Mus musculus Slc22a17 – Solute carrier family 22 member 17

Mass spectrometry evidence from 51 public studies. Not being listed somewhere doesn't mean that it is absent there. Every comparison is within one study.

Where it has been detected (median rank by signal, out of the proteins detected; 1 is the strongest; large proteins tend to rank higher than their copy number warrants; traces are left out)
- cortex  no. 1100 of 6700 (1 study)
- forebrain excitatory neurons  no. 1100 of 4700 (1 study)
- spinal cord stem cell cultures  no. 1800 of 7700 (1 study)
- cortical neurons  no. 1900 of 6000 (3 studies, 1600 to 2100)
- primary neurons  no. 2500 of 9200 (1 study)
- hypothalamus  no. 2300 of 6600 (2 studies, 1900 to 2800)
- brainstem  no. 1900 of 3300 (1 study)
- brain endothelial cells  no. 2600 of 5800 (2 studies, 1600 to 3500)
- spinal cord  no. 2700 of 5300 (2 studies, 1200 to 4100)
- nucleus accumbens  no. 2700 of 5400 (1 study)
- hippocampal CA pyramidal cell layer  no. 2300 of 3800 (1 study)
- hippocampus  no. 3500 of 6800 (9 studies, middle half 3100 to 3600)
- cultured hippocampal neurons  no. 2900 of 4400 (1 study)
- hippocampal neurons  no. 3800 of 7300 (2 studies, 2300 to 5300)
- brain  no. 3700 of 6900 (11 studies, middle half 3400 to 4100)
- prefrontal cortex  no. 3300 of 5100 (3 studies, 2900 to 4500)
- cerebral cortex  no. 3900 of 6900 (6 studies, 2400 to 4700)
- retina  no. 4200 of 7300 (1 study)
- striatum  no. 5100 of 8300 (2 studies, 4400 to 5800)
- forebrain  no. 5000 of 7600 (1 study)
- thalamus  no. 5600 of 8800 (1 study)

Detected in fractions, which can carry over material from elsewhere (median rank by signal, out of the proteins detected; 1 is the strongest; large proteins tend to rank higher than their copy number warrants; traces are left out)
- brain, extracellular vesicles  no. 1000 of 3700 (1 study)
- cortical neuron soma, soma  no. 1700 of 5800 (1 study)

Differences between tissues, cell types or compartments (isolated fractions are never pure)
- Mus musculus; brain capillary fraction vs whole brain lysate: 4.9x lower (n=4)
- Mus musculus; dorsal spinal cord vs dorsal root ganglia: 3.3x higher (n=6)